Protein content of mouse striatum from wild-type and R6/1 Huntington's disease mice (1 to 286 of 2006)

The striatum, the brain region most affected in Huntington's disease, was dissected from 8-week-old male wild-type mice and R6/1 transgenic mice expressing a mutant fragment of human huntingtin. Mice had been kept in standard or environmentally enriched housing from 4 to 8 weeks of age, a stage before motor signs develop in this model. Proteins were digested and measured by label-free mass spectrometry, with all genotypes and housing conditions pooled here.

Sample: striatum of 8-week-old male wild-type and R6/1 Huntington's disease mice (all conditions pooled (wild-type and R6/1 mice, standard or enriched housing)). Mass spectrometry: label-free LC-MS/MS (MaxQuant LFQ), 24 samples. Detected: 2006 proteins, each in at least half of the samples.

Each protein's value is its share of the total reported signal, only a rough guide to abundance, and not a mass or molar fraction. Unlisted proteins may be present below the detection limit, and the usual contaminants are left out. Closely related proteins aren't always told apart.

Tubulin alpha-1A chain (Tuba1a/Tuba3a): 46000 ppm; Actin, cytoplasmic 2 (Actg1): 37000 ppm; Myelin basic protein (Mbp): 35000 ppm; Tubulin beta-4B chain (Tubb4b): 22000 ppm; Sodium/potassium-transporting ATPase subunit alpha-3 (Atp1a3): 21000 ppm; ATP synthase F(1) complex subunit alpha, mitochondrial (Atp5f1a): 19000 ppm; Dihydropyrimidinase-related protein 2 (Dpysl2): 16000 ppm; ATP synthase F(1) complex catalytic subunit beta, mitochondrial (Atp5f1b): 16000 ppm; Myelin proteolipid protein (Plp1): 15000 ppm; 2',3'-cyclic-nucleotide 3'-phosphodiesterase (Cnp): 13000 ppm; Clathrin heavy chain 1 (Cltc): 13000 ppm; Glyceraldehyde-3-phosphate dehydrogenase (Gapdh): 12000 ppm; Creatine kinase B-type (Ckb): 12000 ppm; Calmodulin-3 (Calm3/Calm2/Calm1/…): 12000 ppm; 14-3-3 protein zeta/delta (Ywhaz): 10000 ppm; Gamma-enolase (Eno2): 10000 ppm; Pyruvate kinase PKM (Pkm): 9800 ppm.
Heat shock cognate 71 kDa protein (Hspa8): 9200 ppm; Spectrin alpha chain, non-erythrocytic 1 (Sptan1): 9100 ppm; Malate dehydrogenase, mitochondrial (Mdh2): 8100 ppm; Aconitate hydratase, mitochondrial (Aco2): 7900 ppm; ADP/ATP translocase 1 (Slc25a4): 7700 ppm; Alpha-enolase (Eno1): 7100 ppm; Fructose-bisphosphate aldolase A (Aldoa): 6800 ppm; Syntaxin-binding protein 1 (Stxbp1): 6800 ppm; Peptidyl-prolyl cis-trans isomerase A (Ppia): 6300 ppm; Tubulin beta-2A chain (Tubb2a): 6100 ppm; Spectrin beta chain, non-erythrocytic 1 (Sptbn1): 5900 ppm; Guanine nucleotide-binding protein G(o) subunit alpha (Gnao1): 5900 ppm; Triosephosphate isomerase (Tpi1): 5800 ppm; Calcium/calmodulin-dependent protein kinase type II subunit alpha (Camk2a): 5800 ppm; Excitatory amino acid transporter 2 (Slc1a2): 5800 ppm; Cofilin-1 (Cfl1): 5700 ppm; Malate dehydrogenase, cytoplasmic (Mdh1): 5600 ppm.
Heat shock protein HSP 90-alpha (Hsp90aa1): 5500 ppm; Sodium/potassium-transporting ATPase subunit beta-1 (Atp1b1): 5100 ppm; Histone H4 (H4c1): 4900 ppm; Neurofilament medium polypeptide (Nefm): 4700 ppm; Aspartate aminotransferase, mitochondrial (Got2): 4500 ppm; Phosphoglycerate kinase 1 (Pgk1): 4500 ppm; L-lactate dehydrogenase B chain (Ldhb): 4500 ppm; Alpha-internexin (Ina): 4400 ppm; Tubulin alpha-4A chain (Tuba4a): 4300 ppm; Non-selective voltage-gated ion channel VDAC1 (Vdac1): 4300 ppm; Synapsin-1 (Syn1): 4100 ppm; Dynamin-1 (Dnm1): 4000 ppm; Aspartate aminotransferase, cytoplasmic (Got1): 4000 ppm; Tubulin alpha-1B chain (Tuba1b): 3900 ppm; Rab GDP dissociation inhibitor alpha (Gdi1): 3700 ppm; Vesicle-fusing ATPase (Nsf): 3700 ppm; Histone H2B type 1-H (H2BC9/H2BC4/H2BC12): 3600 ppm.
Brain acid soluble protein 1 (Basp1): 3600 ppm; Guanine nucleotide-binding protein G(I)/G(S)/G(T) subunit beta-1 (Gnb1): 3500 ppm; Protein phosphatase 3 catalytic subunit alpha (Ppp3ca): 3500 ppm; Neurofilament light polypeptide (Nefl): 3400 ppm; Histone H3.3 (H3-3a/H3-5): 3200 ppm; Sodium/potassium-transporting ATPase subunit alpha-1 (Atp1a1): 3100 ppm; V-type proton ATPase catalytic subunit A (Atp6v1a): 3100 ppm; Glutamine synthetase (Glul): 3000 ppm; Phosphoglycerate mutase 1 (Pgam1): 3000 ppm; Tubulin beta-3 chain (Tubb3): 2900 ppm; V-type proton ATPase subunit B, brain isoform (Atp6v1b2): 2800 ppm; 14-3-3 protein gamma (Ywhag): 2800 ppm; Phosphatidylethanolamine-binding protein 1 (Pebp1): 2700 ppm; ADP/ATP translocase 2 (Slc25a5): 2700 ppm; Cytoplasmic dynein 1 heavy chain 1 (Dync1h1): 2600 ppm; Albumin (Alb): 2600 ppm; Hexokinase-1 (Hk1): 2600 ppm.
Creatine kinase U-type, mitochondrial (Ckmt1): 2600 ppm; 60 kDa heat shock protein, mitochondrial (Hspd1): 2600 ppm; Tubulin beta-5 chain (Tubb5): 2500 ppm; Elongation factor 1-alpha 2 (Eef1a2): 2500 ppm; Electrogenic aspartate/glutamate antiporter SLC25A12, mitochondrial (Slc25a12): 2500 ppm; Glucose-6-phosphate isomerase (Gpi): 2400 ppm; Tubulin beta-4A chain (Tubb4a): 2400 ppm; Microtubule-associated protein 1A (Map1a): 2400 ppm; 14-3-3 protein epsilon (Ywhae): 2300 ppm; Serine/threonine-protein phosphatase 2A 65 kDa regulatory subunit A alpha isoform (Ppp2r1a): 2200 ppm; Heat shock protein HSP 90-beta (Hsp90ab1): 2200 ppm; Synapsin-2 (Syn2): 2100 ppm; ATP synthase F(1) complex subunit gamma, mitochondrial (Atp5f1c): 2100 ppm; Citrate synthase, mitochondrial (Cs): 2100 ppm; Plasma membrane calcium-transporting ATPase 1 (Atp2b1): 2100 ppm; 4-aminobutyrate aminotransferase, mitochondrial (Abat): 2100 ppm; Alpha-synuclein (Snca): 2000 ppm.
Synaptotagmin-1 (Syt1): 2000 ppm; Ras-related protein Rab-3A (Rab3a): 2000 ppm; Ubiquitin carboxyl-terminal hydrolase isozyme L1 (Uchl1): 2000 ppm; Glutamate dehydrogenase 1, mitochondrial (Glud1): 2000 ppm; L-lactate dehydrogenase A chain (Ldha): 2000 ppm; Cytochrome c oxidase subunit 5A, mitochondrial (Cox5a): 2000 ppm; Tubulin polymerization-promoting protein (Tppp): 2000 ppm; Alpha-actinin-1 (Actn1): 1900 ppm; Solute carrier family 25 member 3 (Slc25a3): 1900 ppm; Isocitrate dehydrogenase [NAD] subunit alpha, mitochondrial (Idh3a): 1900 ppm; Fascin (Fscn1): 1900 ppm; Microtubule-associated protein 2 (Map2): 1900 ppm; Calcium/calmodulin-dependent protein kinase type II subunit beta (Camk2b): 1800 ppm; Sodium/potassium-transporting ATPase subunit alpha-2 (Atp1a2): 1800 ppm; Peroxiredoxin-5, mitochondrial (Prdx5): 1800 ppm; NAD-dependent protein deacetylase sirtuin-2 (Sirt2): 1800 ppm; Myelin-oligodendrocyte glycoprotein (Mog): 1800 ppm.
Cytochrome b-c1 complex subunit 1, mitochondrial (Uqcrc1): 1700 ppm; ATP synthase peripheral stalk subunit d, mitochondrial (Atp5pd): 1700 ppm; AP-2 complex subunit alpha-1 (Ap2a1): 1700 ppm; Fructose-bisphosphate aldolase C (Aldoc): 1700 ppm; Cytochrome c oxidase subunit 4 isoform 1, mitochondrial (Cox4i1): 1700 ppm; Thy-1 membrane glycoprotein (Thy1): 1600 ppm; Neural cell adhesion molecule 1 (Ncam1): 1600 ppm; ATP synthase peripheral stalk subunit OSCP, mitochondrial (Atp5po): 1600 ppm; AP-2 complex subunit beta (Ap2b1): 1600 ppm; Neuroplastin (Nptn): 1600 ppm; Septin (Gm49601): 1600 ppm; Ubiquitin-like modifier-activating enzyme 1 (Uba1): 1500 ppm; ADP-ribosylation factor 3 (Arf3): 1500 ppm; Tenascin-R (Tnr): 1500 ppm; Cytochrome b-c1 complex subunit 2, mitochondrial (Uqcrc2): 1500 ppm; Peroxiredoxin-2 (Prdx2): 1500 ppm; Crmp1 protein (Crmp1): 1500 ppm.
Ankyrin-2 (Ank2): 1500 ppm; Microtubule-associated protein 1B (Map1b): 1400 ppm; Succinate dehydrogenase [ubiquinone] flavoprotein subunit, mitochondrial (Sdha): 1400 ppm; Cytochrome c, somatic (Cycs): 1400 ppm; Dual specificity calcium/calmodulin-dependent 3',5'-cyclic nucleotide phosphodiesterase 1B (Pde1b): 1400 ppm; Neuronal membrane glycoprotein M6-a (Gpm6a): 1400 ppm; Septin-7 (Septin7): 1400 ppm; Peroxiredoxin-6 (Prdx6): 1300 ppm; Dihydrolipoyl dehydrogenase, mitochondrial (Dld): 1300 ppm; Transketolase (Tkt): 1300 ppm; 10 kDa heat shock protein, mitochondrial (Hspe1): 1300 ppm; Heterogeneous nuclear ribonucleoproteins A2/B1 (Hnrnpa2b1): 1300 ppm; Sarcoplasmic/endoplasmic reticulum calcium ATPase 2 (Atp2a2): 1300 ppm; NADH-ubiquinone oxidoreductase 75 kDa subunit, mitochondrial (Ndufs1): 1300 ppm; Neurochondrin (Ncdn): 1300 ppm; Contactin-1 (Cntn1): 1300 ppm; Excitatory amino acid transporter 1 (Slc1a3): 1300 ppm.
Cytochrome c oxidase subunit 6A1, mitochondrial (Cox6a1): 1200 ppm; Protein kinase C and casein kinase substrate in neurons protein 1 (Pacsin1): 1200 ppm; Guanine deaminase (Gda): 1200 ppm; Adenylyl cyclase-associated protein 1 (Cap1): 1200 ppm; AP-2 complex subunit alpha-2 (Ap2a2): 1200 ppm; V-type proton ATPase 116 kDa subunit a 1 (Atp6v0a1): 1100 ppm; Acetyl-CoA acetyltransferase, mitochondrial (Acat1): 1100 ppm; Elongation factor 2 (Eef2): 1100 ppm; Glycogen phosphorylase, brain form (Pygb): 1100 ppm; Band 4.1-like protein 3 (Epb41l3): 1100 ppm; MICOS complex subunit Mic60 (Immt): 1100 ppm; Plasma membrane calcium-transporting ATPase 2 (Atp2b2): 1100 ppm; Guanine nucleotide-binding protein G(I)/G(S)/G(T) subunit beta-2 (Gnb2): 1100 ppm; Beta-synuclein (Sncb): 1100 ppm; Transitional endoplasmic reticulum ATPase (Vcp): 1100 ppm; 2-oxoglutarate dehydrogenase complex component E1 (Ogdh): 1100 ppm; 14-3-3 protein eta (Ywhah): 1100 ppm.
Ubiquitin-ribosomal protein eS31 fusion protein (Rps27a/Ubc/Ubb): 1100 ppm; V-type proton ATPase subunit d 1 (Atp6v0d1): 1100 ppm; Heat shock 70 kDa protein 4 (Hspa4): 1100 ppm; Alpha-adducin (Add1): 1100 ppm; Elongation factor Tu, mitochondrial (Tufm): 1100 ppm; Non-selective voltage-gated ion channel VDAC2 (Vdac2): 1000 ppm; Rho GDP-dissociation inhibitor 1 (Arhgdia): 1000 ppm; Succinyl-CoA:3-ketoacid coenzyme A transferase 1, mitochondrial (Oxct1): 1000 ppm; Superoxide dismutase [Mn], mitochondrial (Sod2): 1000 ppm; Cytochrome c oxidase subunit NDUFA4 (Ndufa4): 1000 ppm; ATP synthase peripheral stalk subunit b, mitochondrial (Atp5pb): 1000 ppm; Myosin-10 (Myh10): 1000 ppm; Glutathione S-transferase Mu 1 (Gstm1): 1000 ppm; Cytochrome c1, heme protein, mitochondrial (Cyc1): 1000 ppm; NADH dehydrogenase [ubiquinone] 1 alpha subcomplex subunit 9, mitochondrial (Ndufa9): 1000 ppm; Syntaxin-1B (Stx1b): 1000 ppm; Synaptojanin-1 (Synj1): 1000 ppm.
Protein disulfide-isomerase A3 (Pdia3): 980 ppm; 14-3-3 protein theta (Ywhaq): 980 ppm; NADH dehydrogenase [ubiquinone] flavoprotein 1, mitochondrial (Ndufv1): 970 ppm; WD repeat-containing protein 1 (Wdr1): 970 ppm; ATP-dependent 6-phosphofructokinase, muscle type (Pfkm): 970 ppm; Lactoylglutathione lyase (Glo1): 970 ppm; Succinate--CoA ligase [ADP-forming] subunit beta, mitochondrial (Sucla2): 970 ppm; Beta-globin (Hbb-bs): 950 ppm, seen in 18 of 24; Pyruvate dehydrogenase E1 component subunit alpha, somatic form, mitochondrial (Pdha1): 950 ppm; Prohibitin 1 (Phb1): 940 ppm; Amphiphysin (Amph): 940 ppm; cAMP-dependent protein kinase type II-beta regulatory subunit (Prkar2b): 930 ppm; Serine/threonine-protein phosphatase PP1-alpha catalytic subunit (Ppp1ca): 930 ppm; Dihydrolipoyllysine-residue acetyltransferase component of pyruvate dehydrogenase complex, mitochondrial (Dlat): 920 ppm; Beta-soluble NSF attachment protein (Napb): 920 ppm; Microtubule-associated protein tau (Mapt): 920 ppm; Peroxiredoxin-1 (Prdx1): 910 ppm.
Heterogeneous nuclear ribonucleoprotein A3 (Hnrnpa3): 900 ppm; Plectin (Plec): 900 ppm; Endoplasmic reticulum chaperone BiP (Hspa5): 890 ppm; Clathrin coat assembly protein AP180 (Snap91): 890 ppm; Neurofilament heavy polypeptide (Nefh): 890 ppm; Dynein light chain 2, cytoplasmic (Dynll2): 890 ppm; NADH dehydrogenase [ubiquinone] 1 alpha subcomplex subunit 10, mitochondrial (Ndufa10): 890 ppm; Hemoglobin subunit beta-2 (Hbb-b2): 880 ppm, seen in 21 of 24; Tropomyosin alpha-3 chain (Tpm3): 880 ppm; Guanine nucleotide-binding protein G(i) subunit alpha-2 (Gnai2): 870 ppm; Neuron-specific calcium-binding protein hippocalcin (Hpca): 850 ppm; Myelin-associated glycoprotein (Mag): 850 ppm; Macrophage migration inhibitory factor (Mif): 840 ppm; Microtubule-associated protein 6 (Map6): 840 ppm; Sideroflexin-3 (Sfxn3): 830 ppm; V-type proton ATPase subunit E 1 (Atp6v1e1): 830 ppm; Dynamin-like GTPase OPA1, mitochondrial (Opa1): 830 ppm.
NADH dehydrogenase [ubiquinone] iron-sulfur protein 3, mitochondrial (Ndufs3): 830 ppm; Dihydropyrimidinase-related protein 5 (Dpysl5): 820 ppm; Mitochondrial 2-oxoglutarate/malate carrier protein (Slc25a11): 820 ppm; Vesicle-associated membrane protein 2 (Vamp2): 820 ppm; Dynamin-1-like protein (Dnm1l): 810 ppm; Calmodulin regulator protein PCP4 (PCP4): 810 ppm; Stress-70 protein, mitochondrial (Hspa9): 810 ppm; Neuromodulin (Gap43): 810 ppm; Carbonic anhydrase 2 (Ca2): 810 ppm; Dihydropyrimidinase-related protein 3 (Dpysl3): 790 ppm; Glutaminase kidney isoform, mitochondrial (Gls): 790 ppm; Rab GDP dissociation inhibitor beta (Gdi2): 790 ppm; Neurofascin (Nfasc): 790 ppm; Ras-related C3 botulinum toxin substrate 1 (Rac1/Rac2): 780 ppm; ATP synthase F(1) complex subunit delta, mitochondrial (Atp5f1d): 780 ppm; Protein phosphatase 1 regulatory subunit 1B (Ppp1r1b): 760 ppm; ATP synthase F(0) complex subunit f, mitochondrial (Atp5mf): 760 ppm.
Cytochrome b-c1 complex subunit Rieske, mitochondrial (Uqcrfs1): 760 ppm; Cytochrome c oxidase subunit 6B1 (Cox6b1): 760 ppm; Ras-related protein Rab-1A (Rab1a): 760 ppm; 14-3-3 protein beta/alpha (Ywhab): 750 ppm; Glycerol-3-phosphate dehydrogenase, mitochondrial (Gpd2): 750 ppm; CaM kinase-like vesicle-associated protein (Camkv): 750 ppm; Heat shock 70 kDa protein 12A (Hspa12a): 750 ppm; Calcineurin subunit B type 1 (Ppp3r1): 750 ppm; Mitochondrial glutamate carrier 1 (Slc25a22): 740 ppm; Actin-related protein 3 (Actr3): 740 ppm; Cullin-associated NEDD8-dissociated protein 1 (Cand1): 740 ppm; Histone H1.3 (H1-3): 740 ppm; Secernin-1 (Scrn1): 740 ppm; Isocitrate dehydrogenase (Idh3b): 740 ppm; Hemoglobin subunit alpha (Hba): 730 ppm, seen in 16 of 24; Septin-11 (Septin11): 720 ppm; Ras-related protein Rab-6B (Rab6b): 710 ppm.
Nucleoside diphosphate kinase B (Nme2): 710 ppm; Ketimine reductase mu-crystallin (Crym): 700 ppm; Reticulon-1 (Rtn1): 700 ppm; 1-phosphatidylinositol 4,5-bisphosphate phosphodiesterase beta-1 (Plcb1): 700 ppm; AP-2 complex subunit mu (Ap2m1): 700 ppm; Small ribosomal subunit protein eS25 (Rps25): 690 ppm; Heterogeneous nuclear ribonucleoprotein U (Hnrnpu): 690 ppm; Fatty acid synthase (Fasn): 680 ppm; Sodium/potassium-transporting ATPase subunit beta-2 (Atp1b2): 670 ppm; Heterogeneous nuclear ribonucleoprotein K (Hnrnpk): 670 ppm; Immunoglobulin superfamily member 8 (Igsf8): 670 ppm; ATP-citrate synthase (Acly): 670 ppm; Synaptosomal-associated protein 25 (Snap25): 670 ppm; Ras-related protein Rab-2A (Rab2a): 670 ppm; Synaptic vesicle glycoprotein 2A (Sv2a): 660 ppm; cAMP-dependent protein kinase catalytic subunit alpha (Prkaca): 660 ppm; Puromycin-sensitive aminopeptidase (Npepps): 660 ppm.
Unconventional myosin-Va (Myo5a): 650 ppm; Heat shock protein 105 kDa (Hsph1): 650 ppm; Protein kinase C gamma type (Prkcg): 650 ppm; Neuronal-specific septin-3 (Septin3): 650 ppm; cAMP and cAMP-inhibited cGMP 3',5'-cyclic phosphodiesterase 10A (Pde10a): 640 ppm; Serine/threonine-protein phosphatase 2A 55 kDa regulatory subunit B alpha isoform (Ppp2r2a): 630 ppm; ATP-dependent 6-phosphofructokinase, platelet type (Pfkp): 630 ppm; T-complex protein 1 subunit beta (Cct2): 630 ppm; Beta-adducin (Add2): 630 ppm; Isocitrate dehydrogenase [NAD] subunit gamma, mitochondrial (IDH3G): 630 ppm; Pyridoxal kinase (Pdxk): 630 ppm; Disks large homolog 4 (Dlg4): 630 ppm; Reticulon-4 (Rtn4): 620 ppm; Pyruvate carboxylase, mitochondrial (Pc): 620 ppm; Prohibitin-2 (Phb2): 620 ppm; Mitogen-activated protein kinase 1 (Mapk1): 610 ppm; Cell division control protein 42 homolog (CDC42): 610 ppm.
Ubiquitin thioesterase OTUB1 (Otub1): 610 ppm; F-actin-capping protein subunit alpha-2 (Capza2): 610 ppm; Protein NDRG2 (Ndrg2): 610 ppm; Elongation factor 1-alpha 1 (Eef1a1): 610 ppm; Ubiquitin carboxyl-terminal hydrolase 5 (Usp5): 610 ppm; T-complex protein 1 subunit zeta (Cct6a): 600 ppm; Syntaxin-1A (Stx1a): 590 ppm; Protein kinase C beta type (Prkcb): 590 ppm; Non-selective voltage-gated ion channel VDAC3 (Vdac3): 580 ppm; Amino acid transporter heavy chain SLC3A2 (Slc3a2): 580 ppm; Pyruvate dehydrogenase E1 component subunit beta, mitochondrial (Pdhb): 580 ppm; Acyl-CoA-binding protein (Dbi): 580 ppm; DmX-like protein 2 (Dmxl2): 570 ppm; Transgelin-3 (Tagln3): 570 ppm.

Myelin basic protein, proteolipid protein and Cnp rank near the very top, consistent with the many myelinated fibre bundles running through the striatum. Neurofilament medium chain and alpha-internexin, along with tubulins, actin, Atp1a3 and glycolytic and mitochondrial enzymes, complete a typical neural profile.